## Proteins in the cytosolic fraction of uninduced human MB135 myoblasts carrying an inducible expanded PABPN1 (1 to 244 of 5373)

MB135 is an immortalized human myoblast line. Here it carries a doxycycline-inducible transgene for PABPN1 with an expanded alanine tract (Ala16), the mutation behind oculopharyngeal muscular dystrophy. These proliferating cells were treated with vehicle only, so the transgene stays off. The cells were lysed in a detergent-free buffer, and the soluble supernatant was kept as the cytosolic fraction.

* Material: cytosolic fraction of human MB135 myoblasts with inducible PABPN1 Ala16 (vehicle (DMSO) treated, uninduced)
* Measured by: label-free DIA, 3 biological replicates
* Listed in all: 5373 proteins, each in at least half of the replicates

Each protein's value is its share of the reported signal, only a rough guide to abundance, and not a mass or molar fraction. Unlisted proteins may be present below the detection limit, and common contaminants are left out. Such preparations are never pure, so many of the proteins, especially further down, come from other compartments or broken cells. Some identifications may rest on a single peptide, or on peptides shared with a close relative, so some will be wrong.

| Rank | Gene | Protein id | Name | Share (%) | Detected in |
| --- | --- | --- | --- | --- | --- |
| 1 | GAPDH | P04406 | Glyceraldehyde-3-phosphate dehydrogenase | 4.8 | 3/3 |
| 2 | ACTB/ACTG1/ACTA1 | P60709 | Actin, cytoplasmic 1 | 3.9 | 3/3 |
| 3 | POTEI/ACTB/ACTG1/… | P0CG38 | POTE ankyrin domain family member I | 2.4 | 3/3 |
| 4 | TUBA4A/TUBA1C | P68366 | Tubulin alpha-4A chain | 1.8 | 3/3 |
| 5 | PKM/PKLR | P14618 | Pyruvate kinase PKM | 1.6 | 3/3 |
| 6 | EEF1A1/EEF1A2 | P68104 | Elongation factor 1-alpha 1 | 1.4 | 3/3 |
| 7 | LGALS1 | P09382 | Galectin-1 | 1.3 | 3/3 |
| 8 | TPI1 | P60174 | Triosephosphate isomerase | 0.94 | 3/3 |
| 9 | TUBA1C | Q9BQE3 | Tubulin alpha-1C chain | 0.86 | 3/3 |
| 10 | ALDOA | P04075 | Fructose-bisphosphate aldolase A | 0.81 | 3/3 |
| 11 | PPIA | P62937 | Peptidyl-prolyl cis-trans isomerase A | 0.72 | 3/3 |
| 12 | ENO1 | P06733 | Alpha-enolase | 0.71 | 3/3 |
| 13 | PFN1 | P07737 | Profilin-1 | 0.7 | 3/3 |
| 14 | LDHA | P00338 | L-lactate dehydrogenase A chain | 0.68 | 3/3 |
| 15 | ANXA5 | P08758 | Annexin A5 | 0.65 | 3/3 |
| 16 | HSPA5/HSPA8/HSPA2 | P11021 | Endoplasmic reticulum chaperone BiP | 0.62 | 3/3 |
| 17 | HSP90AA1/HSP90AB1 | P07900 | Heat shock protein HSP 90-alpha | 0.61 | 3/3 |
| 18 | TUBB4A/TUBB/TUBB4B/… | P04350 | Tubulin beta-4A chain | 0.59 | 3/3 |
| 19 | IQGAP1 | P46940 | Ras GTPase-activating-like protein IQGAP1 | 0.59 | 3/3 |
| 20 | ANXA2 | P07355 | Annexin A2 | 0.55 | 3/3 |
| 21 | HSP90B1 | P14625 | Endoplasmin | 0.55 | 3/3 |
| 22 | RTN4 | Q9NQC3 | Reticulon-4 | 0.53 | 3/3 |
| 23 | CTSD | P07339 | Cathepsin D | 0.51 | 3/3 |
| 24 | HSPA8 | P11142 | Heat shock cognate 71 kDa protein | 0.48 | 3/3 |
| 25 | YWHAQ/YWHAB/YWHAG/… | P27348 | 14-3-3 protein theta | 0.46 | 3/3 |
| 26 | TUBB | P07437 | Tubulin beta chain | 0.45 | 3/3 |
| 27 | TPM3/TPM2/TPM1/… | P06753 | Tropomyosin alpha-3 chain | 0.45 | 3/3 |
| 28 | RPS27A | P62979 | Ubiquitin-ribosomal protein eS31 fusion protein | 0.43 | 3/3 |
| 29 | ACTA1 | P68133 | Actin, alpha skeletal muscle | 0.42 | 3/3 |
| 30 | PGK1 | P00558 | Phosphoglycerate kinase 1 | 0.42 | 3/3 |
| 31 | HSPB1 | P04792 | Heat shock protein beta-1 | 0.42 | 3/3 |
| 32 | CALR | P27797 | Calreticulin | 0.4 | 3/3 |
| 33 | HSP90AB1 | P08238 | Heat shock protein HSP 90-beta | 0.39 | 3/3 |
| 34 | MYH9 | P35579 | Myosin-9 | 0.38 | 3/3 |
| 35 | PRDX1 | Q06830 | Peroxiredoxin-1 | 0.38 | 3/3 |
| 36 | FLNA | P21333 | Filamin-A | 0.37 | 3/3 |
| 37 | PDIA3 | P30101 | Protein disulfide-isomerase A3 | 0.32 | 3/3 |
| 38 | PGAM1 | P18669 | Phosphoglycerate mutase 1 | 0.29 | 3/3 |
| 39 | PRDX6 | P30041 | Peroxiredoxin-6 | 0.29 | 3/3 |
| 40 | P4HB | P07237 | Protein disulfide-isomerase | 0.28 | 3/3 |
| 41 | ANXA6 | P08133 | Annexin A6 | 0.27 | 3/3 |
| 42 | CLIC1 | O00299 | Chloride intracellular channel protein 1 | 0.27 | 3/3 |
| 43 | MYL9 | P24844 | Myosin regulatory light polypeptide 9 | 0.27 | 3/3 |
| 44 | RPL27A | P46776 | Large ribosomal subunit protein uL15 | 0.26 | 3/3 |
| 45 | VIM | P08670 | Vimentin | 0.26 | 3/3 |
| 46 | AHNAK | Q09666 | Neuroblast differentiation-associated protein AHNAK | 0.26 | 3/3 |
| 47 | CTSZ | Q9UBR2 | Cathepsin Z | 0.24 | 3/3 |
| 48 | RAN | P62826 | GTP-binding nuclear protein Ran | 0.23 | 3/3 |
| 49 | GSN | P06396 | Gelsolin | 0.23 | 3/3 |
| 50 | NME2P1/NME1/NME2 | O60361 | Putative nucleoside diphosphate kinase | 0.23 | 3/3 |
| 51 | ACTN4/ACTN1 | O43707 | Alpha-actinin-4 | 0.23 | 3/3 |
| 52 | MYL6 | P60660 | Myosin light polypeptide 6 | 0.23 | 3/3 |
| 53 | ATP5F1A | P25705 | ATP synthase F(1) complex subunit alpha, mitochondrial | 0.22 | 3/3 |
| 54 | RPS6KA3 | P51812 | Ribosomal protein S6 kinase alpha-3 | 0.22 | 3/3 |
| 55 | RPL22 | P35268 | Large ribosomal subunit protein eL22 | 0.22 | 3/3 |
| 56 | ATP5F1B | P06576 | ATP synthase F(1) complex subunit beta, mitochondrial | 0.21 | 3/3 |
| 57 | FLNC | Q14315 | Filamin-C | 0.21 | 3/3 |
| 58 | RAB3A/RAB3B/RAB4A/… | P20336 | Ras-related protein Rab-3A | 0.21 | 3/3 |
| 59 | CLIC4 | Q9Y696 | Chloride intracellular channel protein 4 | 0.21 | 3/3 |
| 60 | H1-4/H1-2 | P10412 | Histone H1.4 | 0.21 | 3/3 |
| 61 | YWHAE | P62258 | 14-3-3 protein epsilon | 0.2 | 3/3 |
| 62 | ZNF512B | Q96KM6 | Zinc finger protein 512B | 0.2 | 2/3 |
| 63 | EZR/MSN/RDX | P15311 | Ezrin | 0.19 | 3/3 |
| 64 | MYO1D | O94832 | Unconventional myosin-Id | 0.19 | 3/3 |
| 65 | RPS14 | P62263 | Small ribosomal subunit protein uS11 | 0.19 | 3/3 |
| 66 | RPL29 | P47914 | Large ribosomal subunit protein eL29 | 0.19 | 3/3 |
| 67 | YWHAZ | P63104 | 14-3-3 protein zeta/delta | 0.18 | 3/3 |
| 68 | TAGLN2 | P37802 | Transgelin-2 | 0.18 | 3/3 |
| 69 | RPL11 | P62913 | Large ribosomal subunit protein uL5 | 0.18 | 3/3 |
| 70 | SLC25A5/SLC25A6 | P05141 | ADP/ATP translocase 2 | 0.18 | 3/3 |
| 71 | RACK1 | P63244 | Small ribosomal subunit protein RACK1 | 0.17 | 3/3 |
| 72 | ANXA1 | P04083 | Annexin A1 | 0.17 | 3/3 |
| 73 | HMGB1 | P09429 | High mobility group protein B1 | 0.17 | 3/3 |
| 74 | GSTO1 | P78417 | Glutathione S-transferase omega-1 | 0.17 | 3/3 |
| 75 | FKBP1A | P62942 | Peptidyl-prolyl cis-trans isomerase FKBP1A | 0.17 | 3/3 |
| 76 | PEBP1 | P30086 | Phosphatidylethanolamine-binding protein 1 | 0.17 | 3/3 |
| 77 | RPS18 | P62269 | Small ribosomal subunit protein uS13 | 0.16 | 3/3 |
| 78 | MIF | P14174 | Macrophage migration inhibitory factor | 0.16 | 3/3 |
| 79 | ALDH1A1 | P00352 | Aldehyde dehydrogenase 1A1 | 0.16 | 3/3 |
| 80 | NNMT | P40261 | Nicotinamide N-methyltransferase | 0.16 | 3/3 |
| 81 | GANAB | Q14697 | Neutral alpha-glucosidase AB | 0.16 | 3/3 |
| 82 | MYL6B/MYL6 | P14649 | Myosin light chain 6B | 0.16 | 3/3 |
| 83 | RPS10 | P46783 | Small ribosomal subunit protein eS10 | 0.16 | 3/3 |
| 84 | EEF2 | P13639 | Elongation factor 2 | 0.16 | 3/3 |
| 85 | YIF1A | O95070 | Protein YIF1A | 0.16 | 3/3 |
| 86 | RPS3 | P23396 | Small ribosomal subunit protein uS3 | 0.16 | 3/3 |
| 87 | MYL12B/MYL12A | O14950 | Myosin regulatory light chain 12B | 0.16 | 3/3 |
| 88 | SLC25A3 | Q00325 | Solute carrier family 25 member 3 | 0.16 | 3/3 |
| 89 | CTSB | P07858 | Cathepsin B | 0.16 | 3/3 |
| 90 | RPSA | P08865 | Small ribosomal subunit protein uS2 | 0.15 | 3/3 |
| 91 | RAB13/RAB15/RAB8A/… | P51153 | Ras-related protein Rab-13 | 0.15 | 3/3 |
| 92 | RPL7 | P18124 | Large ribosomal subunit protein uL30 | 0.15 | 3/3 |
| 93 | TPM4 | P67936 | Tropomyosin alpha-4 chain | 0.15 | 3/3 |
| 94 | STMN1 | P16949 | Stathmin | 0.15 | 3/3 |
| 95 | HNRNPK | P61978 | Heterogeneous nuclear ribonucleoprotein K | 0.14 | 3/3 |
| 96 | PDIA6 | Q15084 | Protein disulfide-isomerase A6 | 0.14 | 3/3 |
| 97 | TLN1/TLN2 | Q9Y490 | Talin-1 | 0.14 | 3/3 |
| 98 | CALU | O43852 | Calumenin | 0.14 | 3/3 |
| 99 | GPI | P06744 | Glucose-6-phosphate isomerase | 0.14 | 3/3 |
| 100 | YWHAG | P61981 | 14-3-3 protein gamma | 0.13 | 3/3 |
| 101 | PARK7 | Q99497 | Parkinson disease protein 7 | 0.13 | 3/3 |
| 102 | DYNC1H1 | Q14204 | Cytoplasmic dynein 1 heavy chain 1 | 0.13 | 3/3 |
| 103 | RPS9 | P46781 | Small ribosomal subunit protein uS4 | 0.13 | 3/3 |
| 104 | VCP | P55072 | Transitional endoplasmic reticulum ATPase | 0.13 | 3/3 |
| 105 | ATP5MG | O75964 | ATP synthase F(0) complex subunit g, mitochondrial | 0.13 | 3/3 |
| 106 | NCL | P19338 | Nucleolin | 0.13 | 3/3 |
| 107 | TUBB6 | Q9BUF5 | Tubulin beta-6 chain | 0.13 | 3/3 |
| 108 | LDHB | P07195 | L-lactate dehydrogenase B chain | 0.13 | 3/3 |
| 109 | CAP1 | Q01518 | Adenylyl cyclase-associated protein 1 | 0.13 | 3/3 |
| 110 | RPL17 | P18621 | Large ribosomal subunit protein uL22 | 0.13 | 3/3 |
| 111 | RPL6 | Q02878 | Large ribosomal subunit protein eL6 | 0.13 | 3/3 |
| 112 | PLIN3 | O60664 | Perilipin-3 | 0.12 | 3/3 |
| 113 | RPS28 | P62857 | Small ribosomal subunit protein eS28 | 0.12 | 3/3 |
| 114 | CFL1/CFL2 | P23528 | Cofilin-1 | 0.12 | 3/3 |
| 115 | RPS8 | P62241 | Small ribosomal subunit protein eS8 | 0.12 | 3/3 |
| 116 | PDLIM3 | Q53GG5 | PDZ and LIM domain protein 3 | 0.12 | 3/3 |
| 117 | CAV3/CAV1 | P56539 | Caveolin-3 | 0.12 | 3/3 |
| 118 | FLNB/FLNA/FLNC | O75369 | Filamin-B | 0.12 | 3/3 |
| 119 | RPL19 | P84098 | Large ribosomal subunit protein eL19 | 0.12 | 3/3 |
| 120 | ARHGDIA | P52565 | Rho GDP-dissociation inhibitor 1 | 0.12 | 3/3 |
| 121 | MDH2 | P40926 | Malate dehydrogenase, mitochondrial | 0.12 | 3/3 |
| 122 | RAB1A/RAB1B | P62820 | Ras-related protein Rab-1A | 0.12 | 3/3 |
| 123 | THBS1 | P07996 | Thrombospondin-1 | 0.12 | 3/3 |
| 124 | RPN1 | P04843 | Dolichyl-diphosphooligosaccharide--protein glycosyltransferase subunit 1 | 0.12 | 3/3 |
| 125 | RPL7A | P62424 | Large ribosomal subunit protein eL8 | 0.12 | 3/3 |
| 126 | RPL4 | P36578 | Large ribosomal subunit protein uL4 | 0.12 | 3/3 |
| 127 | TAGLN | Q01995 | Transgelin | 0.11 | 3/3 |
| 128 | RPS13 | P62277 | Small ribosomal subunit protein uS15 | 0.11 | 3/3 |
| 129 | RPL18 | Q07020 | Large ribosomal subunit protein eL18 | 0.11 | 3/3 |
| 130 | VCL | P18206 | Vinculin | 0.11 | 3/3 |
| 131 | EIF4A1/EIF4A2 | P60842 | Eukaryotic initiation factor 4A-I | 0.11 | 3/3 |
| 132 | RPL31 | P62899 | Large ribosomal subunit protein eL31 | 0.11 | 3/3 |
| 133 | HLA-B/HLA-A/HLA-E/… | P01889 | HLA class I histocompatibility antigen, B alpha chain | 0.11 | 3/3 |
| 134 | RPL28 | P46779 | Large ribosomal subunit protein eL28 | 0.11 | 3/3 |
| 135 | YWHAB | P31946 | 14-3-3 protein beta/alpha | 0.11 | 3/3 |
| 136 | ARPC4 | P59998 | Actin-related protein 2/3 complex subunit 4 | 0.11 | 3/3 |
| 137 | SH3BGRL3 | Q9H299 | SH3 domain-binding glutamic acid-rich-like protein 3 | 0.11 | 3/3 |
| 138 | ETFB | P38117 | Electron transfer flavoprotein subunit beta | 0.11 | 3/3 |
| 139 | PRDX4 | Q13162 | Peroxiredoxin-4 | 0.11 | 3/3 |
| 140 | CKAP4 | Q07065 | Cytoskeleton-associated protein 4 | 0.11 | 3/3 |
| 141 | RPS25 | P62851 | Small ribosomal subunit protein eS25 | 0.11 | 3/3 |
| 142 | BSG | P35613 | Basigin | 0.11 | 3/3 |
| 143 | LASP1 | Q14847 | LIM and SH3 domain protein 1 | 0.11 | 3/3 |
| 144 | UBA1 | P22314 | Ubiquitin-like modifier-activating enzyme 1 | 0.11 | 3/3 |
| 145 | C10orf67 | Q8IYJ2 | Uncharacterized protein C10orf67, mitochondrial | 0.11 | 3/3 |
| 146 | CLTC | Q00610 | Clathrin heavy chain 1 | 0.11 | 3/3 |
| 147 | MDH1 | P40925 | Malate dehydrogenase, cytoplasmic | 0.1 | 3/3 |
| 148 | RPL13 | P26373 | Large ribosomal subunit protein eL13 | 0.1 | 3/3 |
| 149 | CDK4 | P11802 | Cyclin-dependent kinase 4 | 0.1 | 3/3 |
| 150 | RPS2 | P15880 | Small ribosomal subunit protein uS5 | 0.1 | 3/3 |
| 151 | RPL26/RPL26L1 | P61254 | Large ribosomal subunit protein uL24 | 0.1 | 3/3 |
| 152 | RPL13A | P40429 | Large ribosomal subunit protein uL13 | 0.1 | 3/3 |
| 153 | ITGB1 | P05556 | Integrin beta-1 | 0.1 | 3/3 |
| 154 | PCBP1 | Q15365 | Poly(rC)-binding protein 1 | 0.1 | 3/3 |
| 155 | CAPZB | P47756 | F-actin-capping protein subunit beta | 0.1 | 3/3 |
| 156 | RPS6 | P62753 | Small ribosomal subunit protein eS6 | 0.1 | 3/3 |
| 157 | ABCB6 | Q9NP58 | ATP-binding cassette sub-family B member 6 | 0.1 | 3/3 |
| 158 | RHOC/RHOA | P08134 | Rho-related GTP-binding protein RhoC | 0.1 | 3/3 |
| 159 | GRHPR | Q9UBQ7 | Glyoxylate reductase/hydroxypyruvate reductase | 0.099 | 3/3 |
| 160 | S100A13 | Q99584 | Protein S100-A13 | 0.099 | 3/3 |
| 161 | RCN1 | Q15293 | Reticulocalbin-1 | 0.098 | 3/3 |
| 162 | SERPINH1 | P50454 | Serpin H1 | 0.098 | 3/3 |
| 163 | VDAC1 | P21796 | Non-selective voltage-gated ion channel VDAC1 | 0.097 | 3/3 |
| 164 | ARL6IP5 | O75915 | PRA1 family protein 3 | 0.097 | 3/3 |
| 165 | NIBAN2 | Q96TA1 | Protein Niban 2 | 0.096 | 3/3 |
| 166 | TUFM | P49411 | Elongation factor Tu, mitochondrial | 0.096 | 3/3 |
| 167 | ANPEP | P15144 | Aminopeptidase N | 0.095 | 3/3 |
| 168 | SEPTIN2 | Q15019 | Septin-2 | 0.095 | 3/3 |
| 169 | HSPA9 | P38646 | Stress-70 protein, mitochondrial | 0.094 | 3/3 |
| 170 | RPL30 | P62888 | Large ribosomal subunit protein eL30 | 0.093 | 3/3 |
| 171 | MGST1 | P10620 | Microsomal glutathione S-transferase 1 | 0.092 | 3/3 |
| 172 | MAP4 | P27816 | Microtubule-associated protein 4 | 0.092 | 3/3 |
| 173 | RPS11 | P62280 | Small ribosomal subunit protein uS17 | 0.092 | 3/3 |
| 174 | UGP2 | Q16851 | UTP--glucose-1-phosphate uridylyltransferase | 0.092 | 3/3 |
| 175 | TALDO1 | P37837 | Transaldolase | 0.092 | 3/3 |
| 176 | ARF3/ARF1 | P61204 | ADP-ribosylation factor 3 | 0.092 | 3/3 |
| 177 | GNS | P15586 | N-acetylglucosamine-6-sulfatase | 0.092 | 3/3 |
| 178 | PDIA4 | P13667 | Protein disulfide-isomerase A4 | 0.091 | 3/3 |
| 179 | PRDX3 | P30048 | Thioredoxin-dependent peroxide reductase, mitochondrial | 0.091 | 3/3 |
| 180 | CAND1 | Q86VP6 | Cullin-associated NEDD8-dissociated protein 1 | 0.091 | 3/3 |
| 181 | RPL14 | P50914 | Large ribosomal subunit protein eL14 | 0.09 | 3/3 |
| 182 | CANX | P27824 | Calnexin | 0.09 | 3/3 |
| 183 | WDR1 | O75083 | WD repeat-containing protein 1 | 0.09 | 3/3 |
| 184 | STMN2 | Q93045 | Stathmin-2 | 0.088 | 3/3 |
| 185 | HSPD1 | P10809 | 60 kDa heat shock protein, mitochondrial | 0.087 | 3/3 |
| 186 | NAP1L1 | P55209 | Nucleosome assembly protein 1-like 1 | 0.087 | 3/3 |
| 187 | GSTP1 | P09211 | Glutathione S-transferase P | 0.087 | 3/3 |
| 188 | HMGB2 | P26583 | High mobility group protein B2 | 0.086 | 3/3 |
| 189 | CS | O75390 | Citrate synthase, mitochondrial | 0.086 | 3/3 |
| 190 | RPS21 | P63220 | Small ribosomal subunit protein eS21 | 0.085 | 3/3 |
| 191 | ACTN1/ACTN2 | P12814 | Alpha-actinin-1 | 0.085 | 3/3 |
| 192 | MSN | P26038 | Moesin | 0.084 | 3/3 |
| 193 | CYCS | P99999 | Cytochrome c | 0.084 | 3/3 |
| 194 | RPL36 | Q9Y3U8 | Large ribosomal subunit protein eL36 | 0.084 | 3/3 |
| 195 | PGM1 | P36871 | Phosphoglucomutase-1 | 0.084 | 3/3 |
| 196 | RPS4X | P62701 | Small ribosomal subunit protein eS4, X isoform | 0.084 | 3/3 |
| 197 | GDI2 | P50395 | Rab GDP dissociation inhibitor beta | 0.082 | 3/3 |
| 198 | ZYX | Q15942 | Zyxin | 0.081 | 3/3 |
| 199 | TMEM126A | Q9H061 | Transmembrane protein 126A | 0.081 | 3/3 |
| 200 | HSPE1 | P61604 | 10 kDa heat shock protein, mitochondrial | 0.081 | 3/3 |
| 201 | RPL5 | P46777 | Large ribosomal subunit protein uL18 | 0.081 | 3/3 |
| 202 | RPS16 | P62249 | Small ribosomal subunit protein uS9 | 0.081 | 3/3 |
| 203 | S100A11 | P31949 | Protein S100-A11 | 0.08 | 3/3 |
| 204 | PLOD2 | O00469 | Procollagen-lysine,2-oxoglutarate 5-dioxygenase 2 | 0.08 | 3/3 |
| 205 | NT5E | P21589 | 5'-nucleotidase | 0.08 | 3/3 |
| 206 | LMNA | P02545 | Prelamin-A/C | 0.079 | 3/3 |
| 207 | RPLP0 | P05388 | Large ribosomal subunit protein uL10 | 0.078 | 3/3 |
| 208 | RPL35 | P42766 | Large ribosomal subunit protein uL29 | 0.078 | 3/3 |
| 209 | RSU1 | Q15404 | Ras suppressor protein 1 | 0.078 | 3/3 |
| 210 | NME1/NME2 | P15531 | Nucleoside diphosphate kinase A | 0.078 | 3/3 |
| 211 | DDX3X | O00571 | ATP-dependent RNA helicase DDX3X | 0.077 | 3/3 |
| 212 | RPL36AL | Q969Q0 | Ribosomal protein eL42-like | 0.077 | 3/3 |
| 213 | RPS23 | P62266 | Small ribosomal subunit protein uS12 | 0.077 | 3/3 |
| 214 | PALLD | Q8WX93 | Palladin | 0.077 | 3/3 |
| 215 | TMEM109 | Q9BVC6 | Voltage-gated monoatomic cation channel TMEM109 | 0.077 | 3/3 |
| 216 | CAPZA2/CAPZA1 | P47755 | F-actin-capping protein subunit alpha-2 | 0.076 | 3/3 |
| 217 | CNN3 | Q15417 | Calponin-3 | 0.076 | 3/3 |
| 218 | MYL1 | P05976 | Myosin light chain 1/3, skeletal muscle isoform | 0.076 | 3/3 |
| 219 | RPS19 | P39019 | Small ribosomal subunit protein eS19 | 0.076 | 3/3 |
| 220 | TPM2/TPM4 | P07951 | Tropomyosin beta chain | 0.076 | 3/3 |
| 221 | CYB5R3 | P00387 | NADH-cytochrome b5 reductase 3 | 0.076 | 3/3 |
| 222 | RPL23A | P62750 | Large ribosomal subunit protein uL23 | 0.076 | 3/3 |
| 223 | EEF1G | P26641 | Elongation factor 1-gamma | 0.075 | 3/3 |
| 224 | CAV1 | Q03135 | Caveolin-1 | 0.075 | 3/3 |
| 225 | HSPA1A/HSPA1B/HSPA1L | P0DMV8 | Heat shock 70 kDa protein 1A | 0.074 | 3/3 |
| 226 | PRKCSH | P14314 | Glucosidase 2 subunit beta | 0.073 | 3/3 |
| 227 | HNRNPD | Q14103 | Heterogeneous nuclear ribonucleoprotein D0 | 0.073 | 3/3 |
| 228 | MT-CO2 | P00403 | Cytochrome c oxidase subunit 2 | 0.072 | 3/3 |
| 229 | RPL18A | Q02543 | Large ribosomal subunit protein eL20 | 0.072 | 3/3 |
| 230 | CD63 | P08962 | CD63 antigen | 0.072 | 3/3 |
| 231 | CAVIN2 | O95810 | Caveolae-associated protein 2 | 0.072 | 3/3 |
| 232 | DPYSL2 | Q16555 | Dihydropyrimidinase-related protein 2 | 0.072 | 3/3 |
| 233 | EHD2 | Q9NZN4 | EH domain-containing protein 2 | 0.072 | 3/3 |
| 234 | PFN2 | P35080 | Profilin-2 | 0.071 | 3/3 |
| 235 | EPPK1/PLEC | P58107 | Epiplakin | 0.071 | 3/3 |
| 236 | SEC31A | O94979 | Protein transport protein Sec31A | 0.07 | 3/3 |
| 237 | MVP | Q14764 | Major vault protein | 0.07 | 3/3 |
| 238 | RPL12 | P30050 | Large ribosomal subunit protein uL11 | 0.069 | 3/3 |
| 239 | PPP2CA | P67775 | Serine/threonine-protein phosphatase 2A catalytic subunit alpha isoform | 0.069 | 3/3 |
| 240 | ESD | P10768 | S-formylglutathione hydrolase | 0.068 | 3/3 |
| 241 | NAPA | P54920 | Alpha-soluble NSF attachment protein | 0.067 | 3/3 |
| 242 | RNH1 | P13489 | Ribonuclease inhibitor | 0.067 | 3/3 |
| 243 | ACTR3 | P61158 | Actin-related protein 3 | 0.067 | 3/3 |
| 244 | UBE2N | P61088 | Ubiquitin-conjugating enzyme E2 N | 0.067 | 3/3 |

Glycolytic enzymes such as GAPDH, PKM, TPI1, ALDOA, ENO1 and LDHA lead the list together with actin, tubulins and translation elongation factor 1-alpha, as expected for a cytosolic extract. ER luminal chaperones such as BiP, endoplasmin and calreticulin are also prominent. This suggests that some organelle contents leak into this gentle extraction.